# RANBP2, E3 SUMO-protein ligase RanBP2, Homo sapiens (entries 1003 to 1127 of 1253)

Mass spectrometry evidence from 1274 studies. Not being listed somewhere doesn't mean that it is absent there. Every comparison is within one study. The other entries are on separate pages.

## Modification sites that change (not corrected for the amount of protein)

S1509 phosphorylation (P49792): differentiated adipocytes (solvent) vs preadipocytes [differentiated human SGBS adipocytes at day 12 vs human SGBS preadipocytes]: quantified only in preadipocytes (n=4)
S1509 phosphorylation (P49792): SCF (30 min) vs untreated [human skin-derived mast cells cultured from skin]: 2.6-fold higher (n=3)
S1509 phosphorylation (P49792): SCF (30 min) vs untreated [human skin-derived mast cells cultured from foreskin tissue]: 2.6-fold higher (n=3)
S1509 phosphorylation (P49792): 8 days vs 0 min of differentiation [human pluripotent stem cells differentiating into cerebral organoids]: 1.7-fold higher (n=4)
S1509 phosphorylation (P49792): additional 10% serum (10 min) vs untreated [human SU-DHL-4 cells]: 1.6-fold higher (n=4)
S1573 phosphorylation (P49792): hypoxia and glucose deprivation vs normoxia and glucose-replete [human 5637 bladder cancer cells]: 2.1-fold higher (n=3)
S1573 phosphorylation (P49792): 30 min anti-IgM stimulation vs unstimulated, both with DMSO solvent [human BL-2 Burkitt lymphoma cells]: 1.4-fold higher (n=2)
S1573 phosphorylation (P49792): 10% serum (10 min) vs untreated [human cardiac myocytes (HCM) in culture]: 3.1-fold lower (n=4)
S1573 phosphorylation (P49792): 10% serum (10 min) vs untreated [human DLD-1 cells]: 4.4-fold lower (n=4)
S1573 phosphorylation (P49792): LB-100 (4 µM, 12 h) vs untreated [human SW-480 colorectal adenocarcinoma cells]: 1.7-fold higher (n=4)
S1597 phosphorylation (P49792): 10% serum (10 min) vs untreated [human cardiac myocytes (HCM) in culture]: 3.5-fold higher (n=4)
S1597 phosphorylation (P49792): 10% serum (10 min) vs untreated [human DLD-1 cells]: 6.9-fold higher (n=4)
S1597 phosphorylation (P49792): 10% serum (10 min) vs untreated [human HepG2 cells]: 3.2-fold higher (n=4)
S1597 phosphorylation (P49792): 10% serum (10 min) vs untreated [human ML-1 cells]: 3.4-fold higher (n=4)
S1597 phosphorylation (P49792): vvDD-IL2 vaccinia virus infection vs mock [human PANC-1 pancreatic carcinoma cells]: 2.7-fold higher (n=4)
S1613 phosphorylation (P49792): copanlisib (24 h) vs vehicle control (24 h) [human pancreatic ductal adenocarcinoma cells]: 2.9-fold lower (n=3)
S1613 phosphorylation (P49792): copanlisib plus subasumstat (24 h) vs vehicle control (24 h) [human pancreatic ductal adenocarcinoma cells]: 2.9-fold lower (n=3)
S1640 phosphorylation (P49792): vvDD-IL2 vaccinia virus infection vs mock [human PANC-1 pancreatic carcinoma cells]: 1.5-fold higher (n=4)
S1640 phosphorylation (P49792): okadaic acid vs untreated [human retinal pigment epithelial cells]: 1.4-fold higher (n=3)
S1647 phosphorylation (P49792): vvDD-IL2 vaccinia virus infection vs mock [human PANC-1 pancreatic carcinoma cells]: 2-fold higher (n=4)
S1656 phosphorylation (P49792): 10% serum (10 min) vs untreated [human BT-474 cells]: 6.9-fold higher (n=4)
S1656 phosphorylation (P49792): 10% serum (10 min) vs untreated [human cardiac myocytes (HCM) in culture]: 3.5-fold higher (n=4)
S1656 phosphorylation (P49792): 10% serum (10 min) vs untreated [human DLD-1 cells]: 6.9-fold higher (n=4)
S1656 phosphorylation (P49792): 10% serum (10 min) vs untreated [human HepG2 cells]: 3.2-fold higher (n=4)
S1656 phosphorylation (P49792): 10% serum (10 min) vs untreated [human ML-1 cells]: 3.4-fold higher (n=4)
S1715 phosphorylation (P49792): 10% serum (10 min) vs untreated [human BT-474 cells]: 7.7-fold higher (n=4)
S1715 phosphorylation (P49792): 10% serum (10 min) vs untreated [human cardiac myocytes (HCM) in culture]: 3.5-fold higher (n=4)
S1715 phosphorylation (P49792): 10% serum (10 min) vs untreated [human DLD-1 cells]: 6.9-fold higher (n=4)
S1715 phosphorylation (P49792): 10% serum (10 min) vs untreated [human HepG2 cells]: 3.2-fold higher (n=4)
S1715 phosphorylation (P49792): 10% serum (10 min) vs untreated [human ML-1 cells]: 3.4-fold higher (n=4)
S1773 phosphorylation (P49792): 10% serum (10 min) vs untreated [human BT-474 cells]: 4.7-fold higher (n=4)
S1773 phosphorylation (P49792): 10% serum (10 min) vs untreated [human DLD-1 cells]: 2.8-fold higher (n=4)
S1773 phosphorylation (P49792): 10% serum (10 min) vs untreated [human HepG2 cells]: 3-fold higher (n=4)
S1832 phosphorylation (P49792): 10% serum (10 min) vs untreated [human HaCaT cells]: 52-fold higher (n=4)
S1832 phosphorylation (P49792): vvDD-IL2 vaccinia virus infection vs mock [human PANC-1 pancreatic carcinoma cells]: 2-fold higher (n=4)
S1835 phosphorylation (P49792): 10% serum (10 min) vs untreated [human DLD-1 cells]: 2.7-fold lower (n=4)
S1835 phosphorylation (P49792): 10% serum (10 min) vs untreated [human HaCaT cells]: 1.7-fold lower (n=4)
S1835 phosphorylation (P49792): Salmonella infection (30 min) vs uninfected [human HCT116 cells]: 1.6-fold lower (n=3)
S1835 phosphorylation (P49792): Salmonella infection for 2 h vs 30 min [human HCT116 cells]: 1.5-fold higher (n=3)
S1869 phosphorylation (P49792): 30 min anti-IgM stimulation vs unstimulated, both with DMSO solvent [human BL-2 Burkitt lymphoma cells]: 1.9-fold higher (n=2)
S1869 phosphorylation (P49792): 10% serum (10 min) vs untreated [human BT-474 cells]: 2.1-fold higher (n=4)
S1869 phosphorylation (P49792): 10% serum (10 min) vs untreated [human cardiac myocytes (HCM) in culture]: 66-fold higher (n=4)
S1869 phosphorylation (P49792): 10% serum (10 min) vs untreated [human DLD-1 cells]: 3.5-fold higher (n=4)
S1869 phosphorylation (P49792): 10% serum (10 min) vs untreated [human HaCaT cells]: 2.4-fold higher (n=4)
S1869 phosphorylation (P49792): 10% serum (10 min) vs untreated [human HepG2 cells]: 1.5-fold higher (n=4)
S1869 phosphorylation (P49792): EGF 5 nM (10 min) vs unstimulated in LTED cells [human MCF7 breast cancer cells]: 5-fold higher (n=3)
S1869 phosphorylation (P49792): 10% serum (10 min) vs untreated [human ML-1 cells]: 2.4-fold higher (n=4)
S1869 phosphorylation (P49792): vvDD-IL2 vaccinia virus infection vs mock [human PANC-1 pancreatic carcinoma cells]: 1.8-fold higher (n=4)
S1869 phosphorylation (P49792): SCF (8 min) vs untreated [human skin-derived mast cells cultured from skin]: quantified only in SCF 8 min (n=3)
S1869 phosphorylation (P49792): trametinib (1 µM, 2 h) vs DMSO [human WM239a melanoma cells stably expressing BRAF V600E]: 6.3-fold lower (n=4)
S1890 phosphorylation (P49792): vvDD-IL2 vaccinia virus infection vs mock [human PANC-1 pancreatic carcinoma cells]: 1.4-fold higher (n=4)
S1894 phosphorylation (P49792): 30 min anti-IgM stimulation vs unstimulated, both with DMSO solvent [human BL-2 Burkitt lymphoma cells]: 13-fold higher (n=2)
S1903 phosphorylation (P49792): vvDD-IL2 vaccinia virus infection vs mock [human PANC-1 pancreatic carcinoma cells]: 1.3-fold higher (n=4)
S1942 phosphorylation (P49792): USP7 inhibitor (2 h) vs untreated [human retinal pigment epithelial cells]: 1.7-fold higher (n=3)
S1942 phosphorylation (P49792): USP7 inhibitor (4 h) vs untreated [human retinal pigment epithelial cells]: 2.5-fold higher (n=2)
S1942 phosphorylation (P49792): okadaic acid vs untreated [human retinal pigment epithelial cells]: 13-fold higher (n=3)
S1955 phosphorylation (P49792): 30 min anti-IgM stimulation vs unstimulated, both with DMSO solvent [human BL-2 Burkitt lymphoma cells]: 1.4-fold higher (n=2)
S1955 phosphorylation (P49792): 14H SGK inhibitor vs DMSO, both with IGF1 [human HEK293 cells]: 2.4-fold higher (n=3)
S1955 phosphorylation (P49792): vvDD-IL2 vaccinia virus infection vs mock [human PANC-1 pancreatic carcinoma cells]: 2.3-fold higher (n=4)
S1972 phosphorylation (P49792): 30 min anti-IgM stimulation vs unstimulated, both with DMSO solvent [human BL-2 Burkitt lymphoma cells]: 1.8-fold higher (n=2)
S1993 phosphorylation (P49792): copanlisib (24 h) vs vehicle control (24 h) [human pancreatic ductal adenocarcinoma cells]: 2.1-fold lower (n=3)
S1993 phosphorylation (P49792): copanlisib plus subasumstat (24 h) vs vehicle control (24 h) [human pancreatic ductal adenocarcinoma cells]: 2.3-fold lower (n=3)
S1993 phosphorylation (P49792): 4 days vs 0 min of differentiation [human pluripotent stem cells differentiating into cerebral organoids]: 1.5-fold lower (n=4)
S1993 phosphorylation (P49792): 8 days vs 0 min of differentiation [human pluripotent stem cells differentiating into cerebral organoids]: 1.8-fold lower (n=4)
S2008 phosphorylation (P49792): vvDD-IL2 vaccinia virus infection vs mock [human PANC-1 pancreatic carcinoma cells]: 1.3-fold lower (n=4)
S21 phosphorylation (P49792): 30 min anti-IgM stimulation vs unstimulated, both with DMSO solvent [human BL-2 Burkitt lymphoma cells]: 1.7-fold lower (n=2)
S21 phosphorylation (P49792): orthochromatic stage vs polychromatophilic stage [FACS-sorted erythroid cells from in vitro differentiation of human CD34+ hematopoietic stem and progenitor cells]: 4.1-fold lower (n=4)
S21 phosphorylation (P49792): DYRK1A(WT)-SFB overexpression vs parental [human RPE-1 retinal pigment epithelial cells]: 1.4-fold lower (n=4)
S2207 phosphorylation (P49792): copanlisib plus subasumstat (24 h) vs vehicle control (24 h) [human pancreatic ductal adenocarcinoma cells]: 1.9-fold lower (n=3)
S2239 phosphorylation (P49792): copanlisib (24 h) vs vehicle control (24 h) [human pancreatic ductal adenocarcinoma cells]: 2.7-fold higher (n=3)
S2241 phosphorylation (P49792): copanlisib (24 h) vs vehicle control (24 h) [human pancreatic ductal adenocarcinoma cells]: 2.6-fold higher (n=3)
S2241 phosphorylation (P49792): copanlisib plus subasumstat (24 h) vs vehicle control (24 h) [human pancreatic ductal adenocarcinoma cells]: 2-fold higher (n=3)
S2242 phosphorylation (P49792): 30 min anti-IgM stimulation vs unstimulated, both with DMSO solvent [human BL-2 Burkitt lymphoma cells]: 1.4-fold higher (n=2)
S2242 phosphorylation (P49792): copanlisib (24 h) vs vehicle control (24 h) [human pancreatic ductal adenocarcinoma cells]: 2.1-fold higher (n=3)
S2242 phosphorylation (P49792): copanlisib plus subasumstat (24 h) vs vehicle control (24 h) [human pancreatic ductal adenocarcinoma cells]: 1.8-fold higher (n=3)
S2246 phosphorylation (P49792): copanlisib plus subasumstat (24 h) vs vehicle control (24 h) [human pancreatic ductal adenocarcinoma cells]: 1.6-fold higher (n=3)
S2251 phosphorylation (P49792): copanlisib plus subasumstat (24 h) vs vehicle control (24 h) [human pancreatic ductal adenocarcinoma cells]: 1.6-fold higher (n=3)
S2251 phosphorylation (P49792): differentiated adipocytes (solvent) vs preadipocytes [differentiated human SGBS adipocytes at day 12 vs human SGBS preadipocytes]: 2.1-fold higher (n=4)
S2263 phosphorylation (P49792): USP7 inhibitor (2 h) vs untreated [human retinal pigment epithelial cells]: 5.9-fold lower (n=3)
S2263 phosphorylation (P49792): USP7 inhibitor (4 h) vs untreated [human retinal pigment epithelial cells]: 3.5-fold lower (n=2)
S2263 phosphorylation (P49792): DYRK1A(WT)-SFB overexpression vs parental [human RPE-1 retinal pigment epithelial cells]: 1.6-fold lower (n=4)
S2270 phosphorylation (P49792): vvDD-IL2 vaccinia virus infection vs mock [human PANC-1 pancreatic carcinoma cells]: 1.6-fold lower (n=4)
S2270 phosphorylation (P49792): DYRK1A(WT)-SFB overexpression vs parental [human RPE-1 retinal pigment epithelial cells]: 1.7-fold lower (n=4)
S2270 phosphorylation (P49792): ionizing irradiation vs untreated, urea lysis [human U2OS osteosarcoma cells]: 3.2-fold lower (n=3)
S2276 phosphorylation (P49792): 30 min anti-IgM stimulation vs unstimulated, both with DMSO solvent [human BL-2 Burkitt lymphoma cells]: 1.3-fold lower (n=2)
S2276 phosphorylation (P49792): copanlisib (24 h) vs vehicle control (24 h) [human pancreatic ductal adenocarcinoma cells]: 2.5-fold lower (n=3)
S2276 phosphorylation (P49792): copanlisib plus subasumstat (24 h) vs vehicle control (24 h) [human pancreatic ductal adenocarcinoma cells]: 2.6-fold lower (n=3)
S2276 phosphorylation (P49792): DYRK1A(WT)-SFB overexpression vs parental [human RPE-1 retinal pigment epithelial cells]: 2.2-fold lower (n=4)
S2276 phosphorylation (P49792): kinase-dead DYRK1A(K188R)-SFB vs wild-type DYRK1A-SFB overexpression [human RPE-1 retinal pigment epithelial cells]: 2.8-fold higher (n=4)
S2276 phosphorylation (P49792): 4 days vs 0 min of differentiation [human pluripotent stem cells differentiating into cerebral organoids]: 1.5-fold lower (n=4)
S2276 phosphorylation (P49792): 8 days vs 0 min of differentiation [human pluripotent stem cells differentiating into cerebral organoids]: 1.6-fold lower (n=4)
S2280 phosphorylation (P49792): copanlisib plus subasumstat (24 h) vs vehicle control (24 h) [human pancreatic ductal adenocarcinoma cells]: 2.4-fold lower (n=3)
S2280 phosphorylation (P49792): DYRK1A(WT)-SFB overexpression vs parental [human RPE-1 retinal pigment epithelial cells]: 2.5-fold higher (n=4)
S2280 phosphorylation (P49792): kinase-dead DYRK1A(K188R)-SFB vs wild-type DYRK1A-SFB overexpression [human RPE-1 retinal pigment epithelial cells]: 3.1-fold lower (n=4)
S2290 phosphorylation (P49792): kinase-dead DYRK1A(K188R)-SFB vs wild-type DYRK1A-SFB overexpression [human RPE-1 retinal pigment epithelial cells]: 2.5-fold higher (n=4)
S2454 phosphorylation (P49792): DYRK1A(WT)-SFB overexpression vs parental [human RPE-1 retinal pigment epithelial cells]: 2.1-fold higher (n=4)
S2454 phosphorylation (P49792): kinase-dead DYRK1A(K188R)-SFB vs wild-type DYRK1A-SFB overexpression [human RPE-1 retinal pigment epithelial cells]: 2-fold lower (n=4)
S2462 phosphorylation (P49792): copanlisib plus subasumstat (24 h) vs vehicle control (24 h) [human pancreatic ductal adenocarcinoma cells]: 1.8-fold lower (n=3)
S2510 phosphorylation (P49792): 500 nM HSND80 (4 h) vs DMSO [human MDA-MB-231 breast cancer cells]: 1.6-fold higher (n=4)
S2510 phosphorylation (P49792): 18 nM carfilzomib (24 h) vs DMSO [human MM.1S multiple myeloma cells]: 4-fold lower (n=3)
S2510 phosphorylation (P49792): DYRK1A(WT)-SFB overexpression vs parental [human RPE-1 retinal pigment epithelial cells]: 2.1-fold lower (n=4)
S2510 phosphorylation (P49792): kinase-dead DYRK1A(K188R)-SFB vs wild-type DYRK1A-SFB overexpression [human RPE-1 retinal pigment epithelial cells]: 2.8-fold higher (n=4)
S2510 phosphorylation (P49792): 4 days vs 0 min of differentiation [human pluripotent stem cells differentiating into cerebral organoids]: 1.4-fold lower (n=4)
S2510 phosphorylation (P49792): 8 days vs 0 min of differentiation [human pluripotent stem cells differentiating into cerebral organoids]: 1.4-fold lower (n=4)
S2526 phosphorylation (P49792): vvDD-IL2 vaccinia virus infection vs mock [human PANC-1 pancreatic carcinoma cells]: 2-fold lower (n=4)
S2526 phosphorylation (P49792): USP7 inhibitor (4 h) vs untreated [human retinal pigment epithelial cells]: 1.6-fold higher (n=2)
S2526 phosphorylation (P49792): okadaic acid vs untreated [human retinal pigment epithelial cells]: 2.3-fold higher (n=3)
S2568 phosphorylation (P49792): vvDD-IL2 vaccinia virus infection vs mock [human PANC-1 pancreatic carcinoma cells]: 1.8-fold higher (n=4)
S2568 phosphorylation (P49792): copanlisib plus subasumstat (24 h) vs vehicle control (24 h) [human pancreatic ductal adenocarcinoma cells]: 1.6-fold lower (n=3)
S2589 phosphorylation (P49792): vvDD-IL2 vaccinia virus infection vs mock [human PANC-1 pancreatic carcinoma cells]: 1.6-fold higher (n=4)
S2606 phosphorylation (P49792): MRTX1257 (24 h) vs DMSO [human MIA PaCa-2 pancreatic cancer cells]: 2.6-fold lower (n=4)
S2606 phosphorylation (P49792): MRTX1257 (24 h) vs DMSO [human SW837 colorectal cancer cells]: 1.5-fold lower (n=4)
S2628 phosphorylation (P49792): 10% serum (10 min) vs untreated [human ML-1 cells]: 4.2-fold lower (n=4)
S2668 phosphorylation (P49792): copanlisib plus subasumstat (24 h) vs vehicle control (24 h) [human pancreatic ductal adenocarcinoma cells]: 1.6-fold higher (n=3)
S2668 phosphorylation (P49792): DYRK1B-SFB overexpression (doxycycline, 36 h) vs DYRK1B control line [human RPE1 epithelial cells]: 1.4-fold lower (n=2)
S2668 phosphorylation (P49792): DYRK1A(WT)-SFB overexpression vs parental [human RPE-1 retinal pigment epithelial cells]: 1.3-fold higher (n=4)
S2668 phosphorylation (P49792): kinase-dead DYRK1A(K188R)-SFB vs wild-type DYRK1A-SFB overexpression [human RPE-1 retinal pigment epithelial cells]: 1.4-fold lower (n=4)
S2798 phosphorylation (P49792): okadaic acid vs untreated [human retinal pigment epithelial cells]: 5.9-fold higher (n=3)
S2804 phosphorylation (P49792): Salmonella infection (30 min) vs uninfected [human HCT116 cells]: 2.9-fold higher (n=3)
S2804 phosphorylation (P49792): Salmonella infection (2 h) vs uninfected [human HCT116 cells]: 2.6-fold higher (n=3)
S2804 phosphorylation (P49792): activation for 15 min vs unstimulated [human Jurkat T cells]: 3.4-fold higher (n=3)
S2804 phosphorylation (P49792): activation for 6 h vs unstimulated [human Jurkat T cells]: 3.4-fold higher (n=3)
S2804 phosphorylation (P49792): activation for 18 h vs unstimulated [human Jurkat T cells]: 1.9-fold higher (n=3)
S2804 phosphorylation (P49792): overnight delay vs direct processing, both snap-frozen [mononuclear cells from acute myeloid leukemia patient blood, snap-frozen]: quantified only in overnight, snap-frozen (n=2)
S2804 phosphorylation (P49792): z-VAD-FMK added to carfilzomib vs carfilzomib alone [human MM.1S multiple myeloma cells]: 1.7-fold higher (n=3)